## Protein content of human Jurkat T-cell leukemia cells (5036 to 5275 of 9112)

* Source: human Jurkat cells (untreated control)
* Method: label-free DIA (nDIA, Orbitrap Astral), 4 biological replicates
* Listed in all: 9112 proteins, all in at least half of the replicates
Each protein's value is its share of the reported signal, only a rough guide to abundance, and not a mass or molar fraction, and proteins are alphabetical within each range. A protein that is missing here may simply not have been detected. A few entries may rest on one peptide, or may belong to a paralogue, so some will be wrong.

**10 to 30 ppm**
symbol	protein
ABCC5	ATP-binding cassette sub-family C member 5
ACD	Adrenocortical dysplasia protein homolog
ACOX3	Peroxisomal acyl-coenzyme A oxidase 3
ACTR8	Actin-related protein 8
ADA2	Adenosine deaminase 2
ADAM29	Disintegrin and metalloproteinase domain-containing protein 29
AFF4	AF4/FMR2 family member 4
AGTPBP1	Cytosolic carboxypeptidase 1
AGTRAP	Type-1 angiotensin II receptor-associated protein
APBB1IP	Amyloid beta A4 precursor protein-binding family B member 1-interacting protein
ARHGAP18	Rho GTPase-activating protein 18
ARL5B	ADP-ribosylation factor-like protein 5B
ARRB1	Beta-arrestin-1
ASB3	Ankyrin repeat and SOCS box protein 3
ASB6	Ankyrin repeat and SOCS box protein 6
ATAD5	ATPase family AAA domain-containing protein 5
ATE1	Arginyl-tRNA--protein transferase 1
ATG2B	Autophagy-related protein 2 homolog B
BEND3	BEN domain-containing protein 3
BET1	BET1 homolog
BLOC1S3	Biogenesis of lysosome-related organelles complex 1 subunit 3
BLTP2	Bridge-like lipid transfer protein family member 2
BOLA3	BolA-like protein 3
BPGM	Bisphosphoglycerate mutase
BPHL	Serine hydrolase BPHL
C3orf38	Uncharacterized protein C3orf38
C7orf25	UPF0415 protein C7orf25
CALCOCO2	Calcium-binding and coiled-coil domain-containing protein 2
CAMKK2	Calcium/calmodulin-dependent protein kinase kinase 2
CAMSAP3	Calmodulin-regulated spectrin-associated protein 3
CASKIN2	Caskin-2
CBLB	E3 ubiquitin-protein ligase CBL-B
CCDC92	Coiled-coil domain-containing protein 92
CCM2	Cerebral cavernous malformations 2 protein
CCNDBP1	Cyclin-D1-binding protein 1
CCNY	Cyclin-Y
CD37	Leukocyte antigen CD37
CD58	Lymphocyte function-associated antigen 3
CDAN1	Codanin-1
CDCA7L	Cell division cycle-associated 7-like protein
CDKN2AIPNL	CDKN2AIP N-terminal-like protein
CEP41	Centrosomal protein of 41 kDa
CHM	Rab proteins geranylgeranyltransferase component A 1
CHST14	Carbohydrate sulfotransferase 14
CHSY1	Chondroitin sulfate synthase 1
CKS2	Cyclin-dependent kinases regulatory subunit 2
CLCN3	H(+)/Cl(-) exchange transporter 3
CLCNKB	Chloride channel protein ClC-Kb
CLK3	Dual specificity protein kinase CLK3
CMTM6	CKLF-like MARVEL transmembrane domain-containing protein 6
COL6A3	Collagen alpha-3(VI) chain
CRAT	Carnitine O-acetyltransferase
CRELD2	Protein disulfide isomerase CRELD2
CRTC1	CREB-regulated transcription coactivator 1
CRTC3	CREB-regulated transcription coactivator 3
DAGLB	Diacylglycerol lipase-beta
DAPK3	Death-associated protein kinase 3
DCP1B	mRNA-decapping enzyme 1B
DDHD2	Triacylglycerol hydrolase DDHD2
DDX11	ATP-dependent DNA helicase DDX11
DHRS11	Dehydrogenase/reductase SDR family member 11
DHX35	Probable ATP-dependent RNA helicase DHX35
DNAJC16	DnaJ homolog subfamily C member 16
DOLPP1	Dolichyldiphosphatase 1
DTL	Denticleless protein homolog
DUSP11	RNA/RNP complex-1-interacting phosphatase
EBAG9	Receptor-binding cancer antigen expressed on SiSo cells
ECT2	Protein ECT2
EDRF1	Erythroid differentiation-related factor 1
EEF1AKMT4	EEF1A lysine methyltransferase 4
EEF2K	Eukaryotic elongation factor 2 kinase
EHMT1	Histone-lysine N-methyltransferase EHMT1
ENPP4	Bis(5'-adenosyl)-triphosphatase ENPP4
EPM2A	Laforin, isoform 9
ERCC1	DNA excision repair protein ERCC-1
ERCC5	DNA excision repair protein ERCC-5
ERMP1	Endoplasmic reticulum metallopeptidase 1
EXD2	Exonuclease 3'-5' domain-containing protein 2
EXOG	Nuclease EXOG, mitochondrial
F8A1	40-kDa huntingtin-associated protein
FAM118B	Protein FAM118B
FAM169A	Soluble lamin-associated protein of 75 kDa
FAM8A1	Protein FAM8A1
FAT1	Protocadherin Fat 1
FBXL19	F-box/LRR-repeat protein 19
FLYWCH1	FLYWCH-type zinc finger-containing protein 1
FNDC3A	Fibronectin type-III domain-containing protein 3A
FTL	Ferritin light chain
FYB1	FYN-binding protein 1
GET1	Guided entry of tail-anchored proteins factor 1
GMEB2	Glucocorticoid modulatory element-binding protein 2
GMIP	GEM-interacting protein
GOLGA8M	Golgin subfamily A member 8M
GPALPP1	GPALPP motifs-containing protein 1
GPR89A/GPR89B	Golgi pH regulator A
GPSM3	G-protein-signaling modulator 3
HDAC7	Histone deacetylase 7
HEATR5B	HEAT repeat-containing protein 5B
HERC5	E3 ISG15--protein ligase HERC5
HJURP	Holliday junction recognition protein
HPS5	BLOC-2 complex member HPS5
IFITM2	Interferon-induced transmembrane protein 2
IFRD2	Interferon-related developmental regulator 2
INO80	Chromatin-remodeling ATPase INO80
ISG20L2	Interferon-stimulated 20 kDa exonuclease-like 2
ITGA5	Integrin alpha-5
ITM2C	Integral membrane protein 2C
ITPRIP	Inositol 1,4,5-trisphosphate receptor-interacting protein
KCMF1	E3 ubiquitin-protein ligase KCMF1
KDM2B	Lysine-specific demethylase 2B
KDM5D	Lysine-specific demethylase 5D
KMT2B	Histone-lysine N-methyltransferase 2B
KRT2	Keratin, type II cytoskeletal 2 epidermal
LETMD1	LETM1 domain-containing protein 1
LGALSL	Galectin-related protein
LHPP	Phospholysine phosphohistidine inorganic pyrophosphate phosphatase
LIX1L	LIX1-like protein
LLGL1	Lethal(2) giant larvae protein homolog 1
LRCH4	Leucine-rich repeat and calponin homology domain-containing protein 4
LRRC58	Leucine-rich repeat-containing protein 58
MADD	MAP kinase-activating death domain protein
MAFG	Transcription factor MafG
MALT1	Mucosa-associated lymphoid tissue lymphoma translocation protein 1
MAN1B1	Endoplasmic reticulum mannosyl-oligosaccharide 1,2-alpha-mannosidase
MAP4K2	Mitogen-activated protein kinase kinase kinase kinase 2
MATK	Megakaryocyte-associated tyrosine-protein kinase
MBD4	Methyl-CpG-binding domain protein 4
MCUB	Calcium uniporter regulatory subunit MCUb, mitochondrial
MED9	Mediator of RNA polymerase II transcription subunit 9
MIA2	Melanoma inhibitory activity protein 2
MRPL35	Large ribosomal subunit protein bL35m
MRTFA	Myocardin-related transcription factor A
MSL1	Male-specific lethal 1 homolog
MTFR1L	Mitochondrial fission regulator 1-like
MTMR12	Myotubularin-related protein 12
NAB2	NGFI-A-binding protein 2
NCBP2AS2	Protein NCBP2AS2
NCOA7	Nuclear receptor coactivator 7
NDN	Necdin
NIPSNAP3B	Protein NipSnap homolog 3B
NKAP	NF-kappa-B-activating protein
NKTR	NK-tumor recognition protein
NOPCHAP1	NOP protein chaperone 1
OGFOD3	2-oxoglutarate and iron-dependent oxygenase domain-containing protein 3
OPA3	Optic atrophy 3 protein
OR1L3	Olfactory receptor 1L3
ORC6	Origin recognition complex subunit 6
PANK4	4'-phosphopantetheine phosphatase
PAPOLG	Poly(A) polymerase gamma
PCGF6	Polycomb group RING finger protein 6
PCYOX1L	Prenylcysteine oxidase 1-like
PDZD8	PDZ domain-containing protein 8
PEX6	Peroxisomal ATPase PEX6
PHYH	Phytanoyl-CoA dioxygenase, peroxisomal
PI4KB	Phosphatidylinositol 4-kinase beta
PIEZO1	Piezo-type mechanosensitive ion channel component 1
PIGO	GPI ethanolamine phosphate transferase 3, catalytic subunit
PLOD3	Multifunctional procollagen lysine hydroxylase and glycosyltransferase LH3
POLB	DNA polymerase beta
PPIP5K1	Inositol hexakisphosphate and diphosphoinositol-pentakisphosphate kinase 1
PRDM10	PR domain zinc finger protein 10
PRKCQ	Protein kinase C theta type
PRNP	Major prion protein
PRPF18	Pre-mRNA-splicing factor 18
PURG	Purine-rich element-binding protein gamma
PXN	Paxillin
QKI	KH domain-containing RNA-binding protein QKI
QPRT	Nicotinate-nucleotide pyrophosphorylase [carboxylating]
QSOX2	Sulfhydryl oxidase 2
RANBP10	Ran-binding protein 10
RAP2C	Ras-related protein Rap-2c
RAPGEF1	Rap guanine nucleotide exchange factor 1
RBMXL1	RNA binding motif protein, X-linked-like-1
RECQL5	ATP-dependent DNA helicase Q5
RIGI	Antiviral innate immune response receptor RIG-I
RINT1	RAD50-interacting protein 1
RNF113A	E3 ubiquitin-protein ligase RNF113A
RPP14	Ribonuclease P protein subunit p14
RSBN1L	Lysine-specific demethylase RSBN1L
SAP30	Histone deacetylase complex subunit SAP30
SDE2	Splicing regulator SDE2
SETDB1	Histone-lysine N-methyltransferase SETDB1
SFT2D3	Vesicle transport protein SFT2C
SHFL	Shiftless antiviral inhibitor of ribosomal frameshifting protein
SIPA1	Signal-induced proliferation-associated protein 1
SIRT3	NAD-dependent protein deacetylase sirtuin-3, mitochondrial
SLAMF6	SLAM family member 6
SLC12A4	Solute carrier family 12 member 4
SLC30A9	Proton-coupled zinc antiporter SLC30A9, mitochondrial
SLC35B4	Nucleotide sugar transporter SLC35B4
SLC38A2	Sodium-coupled neutral amino acid symporter 2
SLC44A1	Choline transporter-like protein 1
SMARCAL1	SWI/SNF-related matrix-associated actin-dependent regulator of chromatin subfamily A-like protein 1
SMCR8	Guanine nucleotide exchange protein SMCR8
SMG9	Nonsense-mediated mRNA decay factor SMG9
SNX8	Sorting nexin-8
SPATS2L	SPATS2-like protein
SPG7	Mitochondrial inner membrane m-AAA protease component paraplegin
SSBP3	Single-stranded DNA-binding protein 3
STK38L	Serine/threonine-protein kinase 38-like
TADA1	Transcriptional adapter 1
TAF2	Transcription initiation factor TFIID subunit 2
TAF4	Transcription initiation factor TFIID subunit 4
TAF7	Transcription initiation factor TFIID subunit 7
TBC1D22B	TBC1 domain family member 22B
TCF7	Transcription factor 7
TEX261	Protein TEX261
TIMM10B	Mitochondrial import inner membrane translocase subunit Tim10 B
TJP2	Tight junction protein 2
TLE5	TLE family member 5
TMEM126B	Complex I assembly factor TMEM126B, mitochondrial
TMEM131	Transmembrane protein 131
TMF1	TATA element modulatory factor
TMTC3	Protein O-mannosyl-transferase TMTC3
TNRC6B	Trinucleotide repeat-containing gene 6B protein
TSSC4	U5 small nuclear ribonucleoprotein TSSC4
TUT1	Speckle targeted PIP5K1A-regulated poly(A) polymerase
TUT4	Terminal uridylyltransferase 4
ULK3	Serine/threonine-protein kinase ULK3
UQCC5	Ubiquinol-cytochrome c reductase complex assembly factor 5
VPS39	Vam6/Vps39-like protein
VPS50	Syndetin
VPS8	Vacuolar protein sorting-associated protein 8 homolog
VRK3	Serine/threonine-protein kinase VRK3
WBP4	WW domain-binding protein 4
WEE1	Wee1-like protein kinase
WFS1	Wolframin
WRAP53	Telomerase Cajal body protein 1
WWP2	NEDD4-like E3 ubiquitin-protein ligase WWP2
YAP1	Transcriptional coactivator YAP1
ZDHHC5	Palmitoyltransferase ZDHHC5
ZFP36L1	mRNA decay activator protein ZFP36L1
ZFYVE1	Zinc finger FYVE domain-containing protein 1
ZNF106	Zinc finger protein 106
ZNF22	Zinc finger protein 22
ZNF280C	Zinc finger protein 280C
ZNF281	Zinc finger protein 281
ZNF292	Zinc finger protein 292
ZNF362	Zinc finger protein 362
ZNF787	Zinc finger protein 787